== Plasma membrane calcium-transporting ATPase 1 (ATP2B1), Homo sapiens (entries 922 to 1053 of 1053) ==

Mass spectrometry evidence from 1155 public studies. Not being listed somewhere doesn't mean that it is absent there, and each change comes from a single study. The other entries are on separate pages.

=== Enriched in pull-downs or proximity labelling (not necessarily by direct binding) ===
* streptavidin pull-downs from human cells expressing MyrPalm-BirA* vs streptavidin pull-downs from human cells expressing BirA*; MyrPalm-BirA* with biotin vs non-targeted BirA*: quantified only in MyrPalm plus biotin (n=3)
* streptavidin pull-downs from sucrose-gradient fractions of human cells expressing MyrPalm-BirA*; biotin vs no biotin in MyrPalm-BirA* cells: quantified only in MyrPalm plus biotin (n=3)
* streptavidin pull-downs from sucrose-gradient fractions of human cells expressing MyrPalm-BirA* vs streptavidin pull-downs from sucrose-gradient fractions of human cells expressing BirA*; MyrPalm-BirA* with biotin vs non-targeted BirA*: quantified only in MyrPalm plus biotin (n=2)
* BioID streptavidin pull-downs of BirA*-GR from human Flp-In T-REx 293 cells vs streptavidin pull-downs of BirA* control from human Flp-In T-REx 293 cells; BirA*-GR pull-down vs BirA* alone, both with dexamethasone: 10-fold (n=2)
* BioID streptavidin pull-downs of BirA*-GR from human Flp-In T-REx 293 cells vs streptavidin pull-downs of BirA* control from human Flp-In T-REx 293 cells; BirA*-GR pull-down vs BirA* alone, both vehicle-treated: 5.6-fold (n=2)
* tagged-bait pull-downs from human Flp-In T-REx 293 cells; ADAR1 p150 EAA mutant bait vs GFP control bait, no interferon: 2.4-fold (n=3)
* anti-V5 nanobody pull-downs from Toxoplasma gondii ME49-infected human foreskin fibroblasts; V5-MOSPD2 pull-down vs untagged control pull-down: quantified only in V5-MOSPD2 bait (n=2)
* anti-HA pull-downs from human glioblastoma cells; CD47 pull-down vs control vector: 9.2-fold (n=3)
* anti-FLAG pull-downs from human HEK293 cells; FLAG-ACAD11 pull-down vs empty vector control pull-down: 2.1-fold (n=5)
* BirA*-FLAG bait BioID streptavidin pull-downs from human Flp-In T-REx 293 cells; Kir2.1 wild-type BioID vs transmembrane control BioID: 4.3-fold (n=3)
* GFP-Trap pull-downs from human HEK-293 T-REx Flp-In cells; GFP-METTL9 pull-down vs GFP alone: 7.8-fold (n=3)
* anti-HA immunoprecipitates from human HEK293 cells stably expressing GFP or HA-tagged mouse iRhom2; wild-type iRhom2-3xHA pull-down vs GFP control: quantified only in wild-type iRhom2 (n=3)
* anti-Strep pull-downs from human HEK293 Flp-In T-REx cells inducibly expressing SH-tagged bait; SH-SZT2 pull-down (starved) vs SH-GFP pull-down: 8.8-fold (n=6)
* streptavidin pull-downs of biotinylated proteins from human HEK293 cells; APEX2-CFTR WT pull-down vs non-transfected cells: quantified only in APEX2-CFTR WT (n=3)
* streptavidin pull-downs of biotinylated proteins from human HEK293 cells; TurboID-CFTR WT pull-down vs non-transfected cells: quantified only in TurboID-CFTR WT (n=4)
* Strep-Tactin pull-downs from human HEK293 Jump-In cells expressing Strep-HA tagged bait; SLC6A8 wild-type pull-down vs GFP alone: 51-fold (n=2)
* streptavidin pull-downs of miniTurbo proximity labelling in human Flp-In T-REx 293 cells; LYN-miniTurbo pull-down vs GFP-miniTurbo, both DMSO: 7.3-fold (n=3)
* anti-FLAG pull-downs from human HEK293 cells; PKA C alpha W197R pull-down vs negative control: quantified only in PKA Ca W197R (n=2)
* anti-FLAG pull-downs from human HEK293T cells; FLAG-SCRIB pull-down vs control pull-down: 47-fold (n=9)
* anti-GFP pull-downs from human HEK293T cells transiently expressing split-Venus fragments; FAM134C homodimer pull-down vs Venus fragments alone: 6.5-fold (n=3)
* anti-GFP BiCAP pull-downs from human HEK293T cells co-expressing V1 and V2 constructs; FAM134B BiCAP pull-down vs control vector pull-down: 3.6-fold (n=3)
* anti-GFP BiCAP pull-downs from human HEK293T cells co-expressing V1 and V2 constructs; FAM134B BiCAP pull-down vs control vector pull-down, both with Torin 1: 5.1-fold (n=3)
* anti-FLAG pull-downs from human HEK293T cells co-expressing PLD3 and FICD; PLD3-FLAG pull-down vs untagged PLD3 control: quantified only in PLD3-FLAG bait (n=3)
* GFP-Trap pull-downs from lentivirally transduced human HUVECs; mEGFP-SEC22B pull-down vs mEGFP alone pull-down: quantified only in SEC22B-GFP (n=3)
* anti-GFP pull-downs from human MCF-7 cells overexpressing GFP-tagged proteins vs anti-GFP pull-downs from human MCF-7 cells overexpressing GFP; GFP-TSPN6 pull-down vs GFP alone: 23-fold (n=4)
* anti-FLAG pull-downs from human MDA-MB-231 cells; Flag-UBL3 pull-down vs Flag-UBL3 C113/114A mutant pull-down: 5.6-fold (n=3)
* anti-galectin-9 immunoprecipitates from human monocyte-derived dendritic cells vs anti-IgG isotype control immunoprecipitates from human monocyte-derived dendritic cells; galectin-9 IP vs isotype IgG IP: quantified only in Gal9 IP (n=3)
* anti-V5 pull-downs from human OVCAR5 ovarian cancer cells; V5-CT45 pull-down vs V5 alone: quantified only in OVCAR5 V5-CT45 (n=3)
* streptavidin-enriched proteins from human SJSA-1 cells photo-crosslinked with clickable probes; probe 1 vs Navtemadlin alone without probe: quantified only in Probe 1 (n=4)
* streptavidin-enriched proteins from human SJSA-1 cells photo-crosslinked with clickable probes; probe 2 vs Navtemadlin alone without probe: quantified only in Probe 2 (n=4)
* BioID proximity-labelled proteins from human T-REx HEK293 cells; NS2A BioID vs negative control: 13-fold (n=3)
* BioID proximity-labelled proteins from human T-REx HEK293 cells; NS2B BioID vs negative control: 13-fold (n=4)
* anti-GFP pull-downs from human U2OS cells; GFP-FAM134B pull-down vs GFP alone: 3.2-fold (n=3)
* streptavidin pull-downs from human U87MG glioma cells; surface-biotinylated capture vs control capture, normoxia: 5.3-fold (n=3)
* streptavidin pull-downs from human U87MG glioma cells; surface-biotinylated capture vs control capture, hypoxia: 3.6-fold (n=3)
* streptavidin pull-downs from human U87MG glioma cells; endocytosed biotinylated capture vs control capture, normoxia: 8.6-fold (n=3)
* streptavidin pull-downs from human U87MG glioma cells; endocytosed biotinylated capture vs control capture, hypoxia: 6.3-fold (n=3)

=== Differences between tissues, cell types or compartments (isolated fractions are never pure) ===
* Homo sapiens cardiac progenitor cells extracellular vesicles; P1 subpopulation vs unfractionated bulk sEVs: 5.5-fold higher (n=4)
* Homo sapiens CD4+ T cells; membrane/organelle fraction vs cytosol, resting cells: 2.7-fold higher (n=3)
* cortical brain tissue of healthy adult humans; isolated cerebral vessels vs bulk cortical tissue: 4.2-fold lower (n=4)
* Homo sapiens cultured cells; nucleus vs cytoplasm in mock-infected cells: 12-fold lower (n=4)
* conditioned medium of human DiFi colorectal cancer cells grown in a 3D hollow-fiber bioreactor; non-vesicular fraction vs small EVs: quantified only in Small EVs (n=4)
* laser-microdissected epithelial cells from human fallopian tube lesions and high-grade serous carcinoma; FOXJ1-positive vs FOXJ1-negative epithelium: 1.7-fold lower (n=25)
* Homo sapiens; fibroblasts vs iPSCs: 4.4-fold higher (n=3)
* Homo sapiens; foreskin fibroblasts vs H9 embryonic stem cells: 1.6-fold higher (n=3)
* Homo sapiens; foreskin fibroblasts vs HS980 embryonic stem cells: 1.6-fold higher (n=3)
* Homo sapiens foreskin fibroblasts; nuclear vs cytoplasmic fraction, mock-infected: 1.8-fold lower (n=3)
* Homo sapiens HBMEC/ciB cells; plasma membrane vs crude membrane in HBMEC/ciB cells: 1.5-fold higher (n=3)
* Homo sapiens plasma membrane; HBMEC/ciB vs hCMEC/D3 plasma membrane: 3.8-fold lower (n=3)
* Homo sapiens hCMEC/D3 cells; plasma membrane vs crude membrane in hCMEC/D3 cells: 1.8-fold higher (n=3)
* Homo sapiens HEK293 cells; plasma membrane vs whole cell lysate: 37-fold higher (n=3)
* Homo sapiens HEK293F cells; nuclear fraction vs cytoplasmic fraction: 1.8-fold lower (n=4)
* Homo sapiens; hepatic stellate cells vs hepatocytes: 19-fold higher (n=3)
* Homo sapiens; HLE cells vs PH5CH hepatocytes: 2.2-fold lower (n=3)
* Homo sapiens; HT-29 cells vs iPSCs: 2.4-fold higher (n=3)
* Homo sapiens; Huh-7 Lunet hepatoma cells vs HEK293 cells: 3.8-fold higher (n=4)
* Homo sapiens; HUVECs vs iPSCs: 5-fold lower (n=3)
* Homo sapiens iPSC-derived cortical neurons; neurites vs somata, wild-type ZNF804A: 1.6-fold higher (n=5)
* extracellular vesicles from conditioned medium of human Jurkat cells; 100,000 g pellet vs 10,000 g pellet: 1.6-fold higher (n=3)
* Homo sapiens; KURAMOCHI vs CAOV3 cells: 1.7-fold higher (n=6)
* Homo sapiens; liver sinusoidal endothelial cells vs hepatocytes: 4.3-fold higher (n=3)
* Homo sapiens; MCF-7 vs HEK293 cells: 1.6-fold higher (n=3)
* extracellular vesicles from human MDA-MB-231 breast cancer cells; MoVes vs small EVs: 2.2-fold higher (n=3)
* human neural stem cells; nucleus vs cytosol: 2-fold higher (n=4)
* Homo sapiens; islets vs exocrine tissue, non-pregnant: 1.6-fold higher (n=6)
* Homo sapiens; skull vs pelvis: 1.5-fold higher (n=15)
* human SW480 colorectal cancer cells; large extracellular vesicles vs cell lysate: quantified only in SW480 lEV (n=3)
* human SW620 colorectal cancer cells; small extracellular vesicles vs cell lysate: quantified only in SW620 sEV (n=3)
* human SW620 colorectal cancer cells; large extracellular vesicles vs cell lysate: quantified only in SW620 lEV (n=3)
* Homo sapiens trophectoderm stem cells; extracellular vesicles vs whole cell lysate: 47-fold higher (n=6)
* laser-microdissected formalin-fixed post-mortem human brain tissue; white matter vs cortex in control brain: 9.1-fold lower (n=3)

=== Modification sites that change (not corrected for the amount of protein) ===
* K337 ubiquitination (GlyGly-Lys) (P20020): human A549-ACE2 cells; SARS-CoV-2 infection (24 h) vs mock: 3.3-fold higher (n=4)
* K365 acetylation (P20020): human HAP1 cells; HDAC3 knockout with catalytically inactive HDAC3 vs wild type: 1.4-fold higher (n=3)
* S1126 phosphorylation (P20020): human DLD-1 cells; 10% serum (10 min) vs untreated: 1.6-fold higher (n=4)
* S1139 and/or S1140 phosphorylation (P20020): differentiated human SGBS adipocytes at day 12; 2 µM rosiglitazone vs solvent control: 3.5-fold lower (n=4)
* S1139 and/or S1140 phosphorylation (P20020): differentiated human SGBS adipocytes at day 12 vs human SGBS preadipocytes; differentiated adipocytes (solvent) vs preadipocytes: 4-fold higher (n=4)
* S1140 phosphorylation (P20020): human ML-1 cells; 10% serum (10 min) vs untreated: 1.5-fold higher (n=4)
* S1155 phosphorylation (P20020): human 59M ovarian cancer cells; CT45 siRNA vs control siRNA, untreated: 1.7-fold lower (n=4)
* S1155 phosphorylation (P20020): human 59M ovarian cancer cells; CT45 siRNA vs control siRNA, carboplatin: 1.5-fold lower (n=4)
* S1155 phosphorylation (P20020): FACS-sorted erythroid cells from in vitro differentiation of human CD34+ hematopoietic stem and progenitor cells; orthochromatic stage vs polychromatophilic stage: 2.9-fold higher (n=4)
* S1155 phosphorylation (P20020): human PANC-1 pancreatic carcinoma cells; vvDD-IL2 vaccinia virus infection vs mock: 1.3-fold lower (n=4)
* S1155 phosphorylation (P20020): human RC-K8 lymphoma cell clones; ZNF217 knockout vs wild type: 1.9-fold higher (n=4)
* S1155 phosphorylation (P20020): human retinal pigment epithelial cells; USP7 inhibitor (2 h) vs untreated: 1.3-fold higher (n=3)
* S1155 phosphorylation (P20020): human retinal pigment epithelial cells; USP7 inhibitor (4 h) vs untreated: 1.4-fold higher (n=2)
* S1155 phosphorylation (P20020): differentiated human SGBS adipocytes at day 12; 2 µM rosiglitazone vs solvent control: 3.4-fold lower (n=4)
* S1155 phosphorylation (P20020): differentiated human SGBS adipocytes at day 12 vs human SGBS preadipocytes; differentiated adipocytes (solvent) vs preadipocytes: 4.6-fold higher (n=4)
* S1155 phosphorylation (P20020): human pluripotent stem cells differentiating into cerebral organoids; 1 day vs 0 min of differentiation: 1.3-fold higher (n=4)
* S1155 phosphorylation (P20020): human pluripotent stem cells differentiating into cerebral organoids; 4 days vs 0 min of differentiation: 2.4-fold higher (n=4)
* S1155 phosphorylation (P20020): human pluripotent stem cells differentiating into cerebral organoids; 8 days vs 0 min of differentiation: 2.5-fold higher (n=4)
* S1155 phosphorylation (P20020): human U251 glioblastoma cells; 10 µM L41 (72 h) vs untreated: 1.7-fold lower (n=4)
* S1155 phosphorylation (P20020): human U251 glioblastoma cells; 10 µM ALGERNON (72 h) vs untreated: 1.6-fold lower (n=4)
* S1177 phosphorylation (P20020): human pluripotent stem cells differentiating into cerebral organoids; 1 day vs 0 min of differentiation: 1.3-fold higher (n=4)
* S1177 phosphorylation (P20020): human pluripotent stem cells differentiating into cerebral organoids; 4 days vs 0 min of differentiation: 2-fold higher (n=4)
* S1177 phosphorylation (P20020): human pluripotent stem cells differentiating into cerebral organoids; 8 days vs 0 min of differentiation: 2-fold higher (n=4)
* S1177 phosphorylation (P20020): human U251 glioblastoma cells; 10 µM L41 (72 h) vs untreated: 1.9-fold lower (n=4)
* S1178 phosphorylation (P20020): human 59M ovarian cancer cells; CT45 siRNA vs control siRNA, untreated: 4.1-fold higher (n=4)
* S1178 phosphorylation (P20020): human BL-2 Burkitt lymphoma cells; 30 min anti-IgM stimulation vs unstimulated, both with DMSO solvent: 1.4-fold lower (n=2)
* S1178 phosphorylation (P20020): human NCI-H358 lung cancer cells; MRTX1257 (24 h) vs DMSO: 2-fold higher (n=4)
* S1178 phosphorylation (P20020): human OVCAR5 ovarian cancer cells; cisplatin for 24 h vs untreated, V5-CT45 cells: 2-fold higher (n=4)
* S1178 phosphorylation (P20020): human pluripotent stem cells differentiating into cerebral organoids; 4 days vs 0 min of differentiation: 2.1-fold higher (n=4)
* S1178 phosphorylation (P20020): human pluripotent stem cells differentiating into cerebral organoids; 8 days vs 0 min of differentiation: 1.8-fold higher (n=4)
* S1178 phosphorylation (P20020): human SW837 colorectal cancer cells; MRTX1257 (72 h) vs DMSO: 1.9-fold higher (n=4)
* S1182 phosphorylation (P20020): human 59M ovarian cancer cells; CT45 siRNA vs control siRNA, untreated: 3.8-fold higher (n=4)
* S1182 phosphorylation (P20020): human foreskin fibroblast HFF-1 cells; monkeypox virus infection (12 h) vs mock: 1.9-fold higher (n=5)
* S1182 phosphorylation (P20020): human OVCAR5 ovarian cancer cells; cisplatin for 24 h vs untreated, V5-CT45 cells: 2.2-fold higher (n=4)
* S1182 phosphorylation (P20020): human pluripotent stem cells differentiating into cerebral organoids; 1 day vs 0 min of differentiation: 1.3-fold higher (n=4)
* S1182 phosphorylation (P20020): human pluripotent stem cells differentiating into cerebral organoids; 4 days vs 0 min of differentiation: 1.9-fold higher (n=4)
* S1182 phosphorylation (P20020): human pluripotent stem cells differentiating into cerebral organoids; 8 days vs 0 min of differentiation: 2-fold higher (n=4)
* S1207 phosphorylation (P20020): human OVCAR5 ovarian cancer cells; cisplatin for 24 h vs untreated, V5-CT45 cells: quantified only in CT45 cisplatin 24h (n=4)
* S1208 phosphorylation (P20020): human DLD-1 cells; 10% serum (10 min) vs untreated: 1.6-fold lower (n=4)
* S1211 phosphorylation (P20020): human DLD-1 cells; 10% serum (10 min) vs untreated: 19-fold higher (n=4)
* S1219 phosphorylation (P20020): differentiated human SGBS adipocytes at day 12; 2 µM rosiglitazone vs solvent control: 2.6-fold lower (n=4)
* S1219 phosphorylation (P20020): differentiated human SGBS adipocytes at day 12 vs human SGBS preadipocytes; differentiated adipocytes (solvent) vs preadipocytes: 3-fold higher (n=4)
* S17 phosphorylation (P20020): human A549 cells; HBSS starvation (1 h) vs fed DMEM: 2.1-fold higher (n=6)
* S17 phosphorylation (P20020): human BL-2 Burkitt lymphoma cells; 30 min anti-IgM stimulation vs unstimulated, both with DMSO solvent: 1.9-fold higher (n=2)
* S8 phosphorylation (P20020): human BL-2 Burkitt lymphoma cells; 30 min anti-IgM stimulation vs unstimulated, both with DMSO solvent: 1.6-fold higher (n=2)
* S8 phosphorylation (P20020): human cardiac myocytes (HCM) in culture; 10% serum (10 min) vs untreated: 8.8-fold lower (n=4)
* S8 phosphorylation (P20020): human HepG2 cells; 10% serum (10 min) vs untreated: 13-fold lower (n=4)
* T1165 phosphorylation (P20020): human 59M ovarian cancer cells; CT45 siRNA vs control siRNA, untreated: 1.7-fold lower (n=4)
* T1165 phosphorylation (P20020): human PANC-1 pancreatic carcinoma cells; vvDD-IL2 vaccinia virus infection vs mock: 1.4-fold lower (n=4)
* T1165 phosphorylation (P20020): human retinal pigment epithelial cells; USP7 inhibitor (4 h) vs untreated: 1.4-fold higher (n=2)
* T1165 phosphorylation (P20020): human RPE1 epithelial cells; DYRK1B-SFB overexpression (doxycycline, 36 h) vs DYRK1B control line: 5.4-fold higher (n=2)
* T1165 phosphorylation (P20020): human RPE-1 retinal pigment epithelial cells; DYRK1A(WT)-SFB overexpression vs parental: 1.8-fold higher (n=4)
* T1165 phosphorylation (P20020): human RPE-1 retinal pigment epithelial cells; kinase-dead DYRK1A(K188R)-SFB vs wild-type DYRK1A-SFB overexpression: 1.8-fold lower (n=4)
* T1165 phosphorylation (P20020): differentiated human SGBS adipocytes at day 12; 2 µM rosiglitazone vs solvent control: 3.8-fold lower (n=4)
* T1165 phosphorylation (P20020): differentiated human SGBS adipocytes at day 12 vs human SGBS preadipocytes; differentiated adipocytes (solvent) vs preadipocytes: 5.4-fold higher (n=4)
* T1165 phosphorylation (P20020): human pluripotent stem cells differentiating into cerebral organoids; 1 day vs 0 min of differentiation: 1.4-fold higher (n=4)
* T1165 phosphorylation (P20020): human pluripotent stem cells differentiating into cerebral organoids; 4 days vs 0 min of differentiation: 2.9-fold higher (n=4)
* T1165 phosphorylation (P20020): human pluripotent stem cells differentiating into cerebral organoids; 8 days vs 0 min of differentiation: 2.9-fold higher (n=4)
* T1165 phosphorylation (P20020): human U251 glioblastoma cells; 10 µM L41 (72 h) vs untreated: 1.9-fold lower (n=4)
* T1165 phosphorylation (P20020): human U251 glioblastoma cells; 10 µM ALGERNON (72 h) vs untreated: 1.7-fold lower (n=4)
* Y1129 tyrosine phosphorylation (P20020): human TMD8 B-cell lymphoma cells expressing analog-sensitive CSK-T266G; 3-IB-PP1 (120 min) vs DMSO: 2.2-fold lower (n=2)